== Tektin (Tektin-A) in Drosophila melanogaster ==

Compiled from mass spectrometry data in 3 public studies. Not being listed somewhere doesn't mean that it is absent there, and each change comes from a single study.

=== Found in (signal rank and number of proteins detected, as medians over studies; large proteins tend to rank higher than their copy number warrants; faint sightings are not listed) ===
  testis	no. 360 of 5700 (1 study)
  female reproductive tract	no. 520 of 1700 (1 study)

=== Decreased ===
  P. entomophila infection (6 h) vs uninfected — dissected guts of adult male Drosophila melanogaster — 1.8× (n=5)